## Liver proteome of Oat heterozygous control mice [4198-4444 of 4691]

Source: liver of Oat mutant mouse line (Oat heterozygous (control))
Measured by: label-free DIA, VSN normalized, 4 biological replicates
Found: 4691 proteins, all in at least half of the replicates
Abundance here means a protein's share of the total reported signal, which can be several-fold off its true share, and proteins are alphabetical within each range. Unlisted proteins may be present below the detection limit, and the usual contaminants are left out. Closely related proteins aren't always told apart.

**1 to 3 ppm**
2410002F23Rik (RIKEN cDNA 2410002F23 gene); Aasdhppt (L-aminoadipate-semialdehyde dehydrogenase-phosphopantetheinyl transferase); Abca3 (Phospholipid-transporting ATPase ABCA3); Abcb1a (ATP-dependent translocase ABCB1); Actr10 (Actin-related protein 10); Adgre1 (Adhesion G protein-coupled receptor E1); Adipoq (Adiponectin); Afg3l1 (Mitochondrial inner membrane m-AAA protease component AFG3L1); Ahsa2 (Activator of 90 kDa heat shock protein ATPase homolog 2); Aldh1l2 (Mitochondrial 10-formyltetrahydrofolate dehydrogenase); Ankle2 (Ankyrin repeat and LEM domain-containing protein 2); Ankrd49 (Ankyrin repeat domain-containing protein 49); Apbb1ip (Amyloid beta A4 precursor protein-binding family B member 1-interacting protein); Arap3 (Arf-GAP with Rho-GAP domain, ANK repeat and PH domain-containing protein 3).
Arhgef10l (Rho guanine nucleotide exchange factor 10-like protein); Arhgef40 (Rho guanine nucleotide exchange factor 40); Armcx3 (Armadillo repeat-containing X-linked protein 3); Armt1 (Damage-control phosphatase ARMT1); Arsa (Arylsulfatase A); Asap2 (Arf-GAP with SH3 domain, ANK repeat and PH domain-containing protein 2); Atp6v0a2 (V-type proton ATPase 116 kDa subunit a 2); Bcap29 (B-cell receptor-associated protein 29); Bcas3 (BCAS3 microtubule associated cell migration factor); Bms1 (BMS1 homolog, ribosome assembly protein (Yeast)); Brat1 (Integrator complex assembly factor BRAT1); Btaf1 (B-TFIID TATA-box-binding protein-associated factor 1); C2cd2 (C2 domain-containing protein 2); Camsap3 (Calmodulin-regulated spectrin-associated protein 3).
Cars2 (Probable cysteine--tRNA ligase, mitochondrial); Casp9 (Caspase-9); Ccdc50 (Coiled-coil domain-containing protein 50); Ccm2 (Cerebral cavernous malformations protein 2 homolog); Cdc23 (Cell division cycle protein 23 homolog); Cdk4 (Cyclin-dependent kinase 4); Cemip2 (Cell surface hyaluronidase); Clcn7 (H(+)/Cl(-) exchange transporter 7); Cnot11 (CCR4-NOT transcription complex subunit 11); Cnot2 (CCR4-NOT transcription complex subunit 2); Cnot7 (CCR4-NOT transcription complex subunit 7); Coil (Coilin); Col3a1 (Collagen alpha-1(III) chain); Cpeb4 (Cytoplasmic polyadenylation element-binding protein 4).
Crtap (Cartilage-associated protein); Csnk1d (Casein kinase I isoform delta); Ctc1 (CST complex subunit CTC1); Ctdp1 (RNA polymerase II subunit A C-terminal domain phosphatase); Ctsg (Cathepsin G); Cttnbp2nl (CTTNBP2 N-terminal-like protein); Cyb5r1 (NADH-cytochrome b5 reductase 1); Cyba (Cytochrome b-245 light chain); Cyp4f13 (Cytochrome P450 CYP4F13); Cyp4f17 (Cytochrome P450, family 4, subfamily f, polypeptide 17); Ddx24 (ATP-dependent RNA helicase DDX24); Ddx47 (Probable ATP-dependent RNA helicase DDX47); Ddx51 (ATP-dependent RNA helicase DDX51); Dhps (Deoxyhypusine synthase).
Dhrs11 (Dehydrogenase/reductase SDR family member 11); Dhrs3 (Short-chain dehydrogenase/reductase 3); Dis3l (DIS3-like exonuclease 1); Dnajb2 (DnaJ homolog subfamily B member 2); Dnajc17 (DnaJ homolog subfamily C member 17); Dnttip2 (Deoxynucleotidyltransferase terminal-interacting protein 2); Dock5 (Dedicator of cytokinesis protein 5); Dock6 (Dedicator of cytokinesis protein 6); Dop1a (Protein DOP1A); Dph7 (Diphthine methyltransferase); Dpy19l1 (Protein C-mannosyl-transferase DPY19L1); Elmo1 (Engulfment and cell motility protein 1); Entpd1 (Ectonucleoside triphosphate diphosphohydrolase 1); Ep300 (Histone acetyltransferase p300).
Esam (Endothelial cell-selective adhesion molecule); Fbp2 (Fructose-1,6-bisphosphatase isozyme 2); Fbxo4 (F-box only protein 4); Fchsd2 (F-BAR and double SH3 domains protein 2); Fhip1b (FHF complex subunit HOOK-interacting protein 1B); Fnbp1 (Formin-binding protein 1); Foxp4 (Forkhead box protein P4); Foxred1 (FAD-dependent oxidoreductase domain-containing protein 1); Gas2 (Growth arrest-specific protein 2); Gatad2a (Transcriptional repressor p66 alpha); Gbp4 (Guanylate-binding protein 4); Gga2 (ADP-ribosylation factor-binding protein GGA2); Gimap8 (GTPase IMAP family member 8); Git1 (ARF GTPase-activating protein GIT1).
Gla (Alpha-galactosidase A); Gm12185 (Predicted gene 12185); Gnpat (Dihydroxyacetone phosphate acyltransferase); Gpatch8 (G patch domain-containing protein 8); Guk1 (Guanylate kinase); Heatr3 (HEAT repeat-containing protein 3); Heatr5a (HEAT repeat-containing protein 5A); Hlcs (Biotin--protein ligase); Hs2st1 (Heparan sulfate 2-O-sulfotransferase 1); Hspa12a (Heat shock 70 kDa protein 12A); Hsph1 (Heat shock protein 105 kDa); Igfbp7 (Insulin-like growth factor-binding protein 7); Ints10 (Integrator complex subunit 10); Ints2 (Integrator complex subunit 2).
Irs1 (Insulin receptor substrate 1); Irs2 (Insulin receptor substrate 2); Itm2b (Integral membrane protein 2B); Itpr1 (Inositol 1,4,5-trisphosphate-gated calcium channel ITPR1); Itsn2 (Intersectin-2); Jmjd6 (Bifunctional arginine demethylase and lysyl-hydroxylase JMJD6); Kdm6a (Lysine-specific demethylase 6A); Kdsr (3-ketodihydrosphingosine reductase); Kif2a (Kinesin-like protein KIF2A); Kifc1 (Kinesin-like protein KIFC1); Klkb1 (Plasma kallikrein); Ldhd (Probable D-lactate dehydrogenase, mitochondrial); Lemd3 (Inner nuclear membrane protein Man1); Lig1 (DNA ligase 1).
Lin7c (Protein lin-7 homolog C); Lipt1 (Lipoyl amidotransferase LIPT1, mitochondrial); Lnx2 (Ligand of Numb protein X 2); Lrrc41 (Leucine-rich repeat-containing protein 41); Luzp1 (Leucine zipper protein 1); Maea (E3 ubiquitin-protein transferase MAEA); Man1a2 (Mannosyl-oligosaccharide 1,2-alpha-mannosidase IB); Mapk8ip3 (C-Jun-amino-terminal kinase-interacting protein 3); Mcc (Mutated in colorectal cancers); Mcrip2 (MAPK regulated corepressor interacting protein 2); Med23 (Mediator of RNA polymerase II transcription subunit 23); Mfge8 (Lactadherin); Mlx (Max-like protein X); Mpp7 (MAGUK p55 subfamily member 7).
Mrpl55 (Large ribosomal subunit protein mL55); Mrps18b (Small ribosomal subunit protein mS40); Mrto4 (mRNA turnover protein 4 homolog); Mtfmt (Methionyl-tRNA formyltransferase, mitochondrial); Mtmr10 (Myotubularin-related protein 10); Myd88 (Myeloid differentiation primary response protein MyD88); Nbeal2 (Neurobeachin-like protein 2); Ncapd2 (Condensin complex subunit 1); Ncaph (Condensin complex subunit 2); Ndufaf4 (NADH dehydrogenase [ubiquinone] 1 alpha subcomplex assembly factor 4); Nek7 (Serine/threonine-protein kinase Nek7); Nelfa (Negative elongation factor A); Nenf (Neudesin); Neo1 (Neogenin).
Nfkb2 (Nuclear factor NF-kappa-B p100 subunit); Niban2 (Protein Niban 2); Nos1ap (Carboxyl-terminal PDZ ligand of neuronal nitric oxide synthase protein); Nosip (Nitric oxide synthase-interacting protein); Nsmce3 (Non-structural maintenance of chromosomes element 3 homolog); Ntpcr (Cancer-related nucleoside-triphosphatase homolog); Nup50 (Nuclear pore complex protein Nup50); Ogfod1 (Prolyl 3-hydroxylase OGFOD1); Olfm4 (Olfactomedin-4); Ormdl1 (ORM1-like protein 1); Otulin (Ubiquitin thioesterase otulin); Oxld1 (Oxidoreductase-like domain-containing protein 1); Pank1 (Pantothenate kinase 1); Parp14 (Protein mono-ADP-ribosyltransferase PARP14).
Pcid2 (PCI domain-containing protein 2); Pdk3 ([Pyruvate dehydrogenase (acetyl-transferring)] kinase isozyme 3, mitochondrial); Pdp2 ([Pyruvate dehydrogenase [acetyl-transferring]]-phosphatase 2, mitochondrial); Peak1 (Inactive tyrosine-protein kinase PEAK1); Pex11a (Peroxisomal membrane protein 11A); Phka2 (Phosphorylase b kinase regulatory subunit alpha, liver isoform); Pik3c2a (Phosphatidylinositol 4-phosphate 3-kinase C2 domain-containing subunit alpha); Plcb1 (1-phosphatidylinositol 4,5-bisphosphate phosphodiesterase beta-1); Plcg2 (1-phosphatidylinositol 4,5-bisphosphate phosphodiesterase gamma-2); Plekhg3 (Pleckstrin homology domain-containing family G member 3); Pltp (Phospholipid transfer protein); Plxnd1 (Plexin-D1); Pnpla7 (Patatin-like phospholipase domain-containing protein 7); Prex1 (Phosphatidylinositol 3,4,5-trisphosphate-dependent Rac exchanger 1 protein).
Prrc2b (Protein PRRC2B); Psd3 (PH and SEC7 domain-containing protein 3); Qtrt2 (Queuine tRNA-ribosyltransferase accessory subunit 2); Rab3b (Ras-related protein Rab-3B); Rab3il1 (Guanine nucleotide exchange factor for Rab-3A); Rap2a (Ras-related protein Rap-2a); Rapgef4 (Rap guanine nucleotide exchange factor 4); Raver1 (Ribonucleoprotein PTB-binding 1); Rbm22 (Pre-mRNA-splicing factor RBM22); Rbsn (Rabenosyn-5); Rela (Transcription factor p65); Rfc1 (Replication factor C subunit 1); Rfk (Riboflavin kinase); Rgl2 (Ral guanine nucleotide dissociation stimulator-like 2).
Rhpn2 (Rhophilin-2); Ric8a (Chaperone Ric-8A); Rimoc1 (RAB7A-interacting MON1-CCZ1 complex subunit 1); Rin3 (Ras and Rab interactor 3); Rmnd1 (Required for meiotic nuclear division protein 1 homolog); Rnf113a2 (Ring finger protein 113A2); Rnf123 (E3 ubiquitin-protein ligase RNF123); Rock1 (Rho-associated protein kinase 1); Rps6kb2 (Ribosomal protein S6 kinase beta-2); Rragb (Ras-related GTP-binding protein B); Rrp1 (Ribosomal RNA processing protein 1 homolog A); Rrp1b (Ribosomal RNA processing protein 1 homolog B); S100a8 (Protein S100-A8); Scyl3 (Protein-associating with the carboxyl-terminal domain of ezrin).
Sdf2l1 (Stromal cell-derived factor 2-like protein 1); Selenoh (Selenoprotein H); Serpina1a (Alpha-1-antitrypsin 1-1); Serpina3m (Serine protease inhibitor A3M); Sh3pxd2a (SH3 and PX domain-containing protein 2A); Slain2 (SLAIN motif-containing protein 2); Slc22a26 (MCG14908, isoform CRA_b); Slc25a32 (Solute carrier family 25 member 32); Slc2a1 (Solute carrier family 2, facilitated glucose transporter member 1); Slc35a1 (CMP-sialic acid transporter); Slc8b1 (Mitochondrial sodium/calcium exchanger protein); Smarcad1 (SWI/SNF-related matrix-associated actin-dependent regulator of chromatin subfamily A containing DEAD/H box 1); Smim26 (Gene model 561, (NCBI)); Smpd1 (Sphingomyelin phosphodiesterase).
Srpk1 (SRSF protein kinase 1); Stard13 (StAR-related lipid transfer protein 13); Stmn2 (Stathmin-2); Stx8 (Syntaxin-8); Supt6h (Transcription elongation factor SPT6); Syne2 (Nesprin-2); Tcf25 (Ribosome quality control complex subunit TCF25); Tcof1 (Treacle protein); Tdrd3 (Tudor domain-containing protein 3); Tex10 (Testis-expressed protein 10); Them6 (Protein THEM6); Thy1 (Thy-1 membrane glycoprotein); Tma16 (Translation machinery-associated protein 16); Tmppe (Transmembrane protein with metallophosphoesterase domain).
Toe1 (Target of EGR1 protein 1); Tpcn1 (Two pore calcium channel protein 1); Tsc2 (Tuberin); Tsc22d2 (TSC22 domain family protein 2); Tyk2 (Non-receptor tyrosine-protein kinase TYK2); Uap1 (UDP-N-acetylhexosamine pyrophosphorylase); Uhrf2 (E3 ubiquitin-protein ligase UHRF2); Unc45a (Protein unc-45 homolog A); Usp38 (Ubiquitin carboxyl-terminal hydrolase 38); Vps33b (Vacuolar protein sorting-associated protein 33B); Vps39 (Vam6/Vps39-like protein); Vps52 (Vacuolar protein sorting-associated protein 52 homolog); Vps53 (Vacuolar protein sorting-associated protein 53 homolog); Wars2 (Tryptophan--tRNA ligase, mitochondrial).
Wdr33 (pre-mRNA 3' end processing protein WDR33); Wdr73 (Integrator complex assembly factor WDR73); Xpo6 (Exportin-6); Xrcc4 (DNA repair protein XRCC4); Zbtb20 (Zinc finger and BTB domain-containing protein 20); Zc3h7b (Zinc finger CCCH type-containing 7B); Zfyve1 (Zinc finger FYVE domain-containing protein 1); Znf592 (Zinc finger protein 592); Znf638 (Zinc finger protein 638).